**Human plasma lipids on an exclusive enteral formula diet versus a controlled omnivore diet**

Healthy omnivorous adults living in a research unit were randomised to either exclusive enteral nutrition with Modulen, a fibre-free liquid formula, or a controlled omnivore diet of similar macronutrient composition. This comparison uses plasma taken on day 5, before any antibiotics or bowel purge.

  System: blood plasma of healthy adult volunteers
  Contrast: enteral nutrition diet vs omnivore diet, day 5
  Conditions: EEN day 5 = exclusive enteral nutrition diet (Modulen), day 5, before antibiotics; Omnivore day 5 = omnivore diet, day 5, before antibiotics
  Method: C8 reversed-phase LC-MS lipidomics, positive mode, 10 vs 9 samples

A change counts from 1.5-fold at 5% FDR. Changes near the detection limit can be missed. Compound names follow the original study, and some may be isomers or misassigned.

Of 185 compounds tested, 38 were higher and 15 lower in “EEN day 5” than in “Omnivore day 5”.

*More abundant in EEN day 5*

| Name | Factor | Same direction in | q |
| --- | --- | --- | --- |
| TG 44:2 | 23-fold | 10/10 | 2e-08 |
| TG 44:1 | 20-fold | 10/10 | 2e-08 |
| TG 46:3 | 7-fold | 10/10 | 5e-07 |
| TG 46:2 | 5.6-fold | 10/10 | 6e-07 |
| TG 46:1 | 5.4-fold | 10/10 | 8e-07 |
| TG 48:5 | 4.6-fold | 10/10 | 8e-05 |
| PC 30:1 | 4.3-fold | 10/10 | 2e-06 |
| TG 48:0 | 3.2-fold | 10/10 | 2e-05 |
| TG 51:0 | 2.8-fold | 10/10 | 0.0007 |
| TG 49:2 | 2.6-fold | 10/10 | 2e-06 |
| TG 48:4 | 2.6-fold | 10/10 | 0.0002 |
| TG 48:3 | 2.5-fold | 10/10 | 9e-06 |
| TG 48:1 | 2.5-fold | 10/10 | 4e-06 |
| TG 50:6 | 2.4-fold | 10/10 | 0.001 |
| PC 30:0 | 2.4-fold | 10/10 | 3e-06 |
| TG 50:0 | 2.3-fold | 10/10 | 0.001 |
| TG 48:2 | 2.3-fold | 10/10 | 2e-06 |
| PE 34:0 | 2.2-fold | 10/10 | 4e-06 |
| PI 36:4 | 2.1-fold | 9/10 | 0.002 |
| PC 32:1 | 2-fold | 10/10 | 2e-06 |
| TG 49:3 | 2-fold | 10/10 | 4e-06 |
| PI 34:2 | 2-fold | 10/10 | 0.009 |
| TG 51:1 | 2-fold | 10/10 | 0.0001 |
| TG 56:10 | 1.9-fold | 10/10 | 0.03 |
| PC 34:4 | 1.9-fold | 10/10 | 0.003 |
| TG 52:7 | 1.8-fold | 10/10 | 0.01 |
| PS 34:0 | 1.8-fold | 9/10 | 0.009 |
| LPC 14:0 | 1.7-fold | 10/10 | 0.001 |
| TG 50:5 | 1.7-fold | 10/10 | 0.004 |
| TG 51:2 | 1.7-fold | 10/10 | 0.0003 |
| TG 52:0 | 1.7-fold | 9/10 | 0.04 |
| PS 40:6 | 1.6-fold | 10/10 | 0.003 |
| PE 36:0 | 1.6-fold | 10/10 | 0.0005 |
| PC 32:2 | 1.5-fold | 10/10 | 0.003 |
| DG 34:0 | 1.5-fold | 9/10 | 0.04 |
| TG 50:1 | 1.5-fold | 9/10 | 0.01 |
| TG 50:2 | 1.5-fold | 9/10 | 0.004 |
| TG 54:1 | 1.5-fold | 8/10 | 0.04 |

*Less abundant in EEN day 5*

| Metabolite | Factor | Same direction in | q |
| --- | --- | --- | --- |
| PE P-36:3 or PE O-36:4 | 2.9-fold | 10/10 | 2e-06 |
| PE P-36:4 or PE O-36:5 | 2.6-fold | 10/10 | 2e-06 |
| PE P-34:2 or PE O-34:3 | 2.2-fold | 10/10 | 0.0002 |
| PE P-38:5 or PE O-38:6 | 2.1-fold | 10/10 | 1e-05 |
| PE P-38:4 or PE O-38:5 | 2.1-fold | 10/10 | 7e-05 |
| PE P-36:1 or PE O-36:2 | 1.9-fold | 10/10 | 0.0004 |
| PE P-38:2 or PE O-38:3 | 1.8-fold | 9/10 | 0.003 |
| PE P-36:2 or PE O-36:3 | 1.7-fold | 10/10 | 0.002 |
| TG 54:5 | 1.7-fold | 10/10 | 0.002 |
| PE P-34:1 or PE O-34:2 | 1.7-fold | 10/10 | 0.002 |
| PE P-40:6 or PE O-40:7 | 1.6-fold | 10/10 | 0.004 |
| TG 56:4 | 1.6-fold | 10/10 | 0.002 |
| TG 54:4 | 1.6-fold | 10/10 | 0.0009 |
| PC P-34:2 or PC O-34:3 | 1.6-fold | 10/10 | 0.0003 |
| TG 56:3 | 1.5-fold | 9/10 | 0.003 |

The lipids that rise most are triglycerides with short total acyl chains (44–48 carbons), some of which carry medium-chain fatty acids. Many ether-linked (plasmalogen or alkyl) PE species, and an ether-linked PC, are lower on the formula.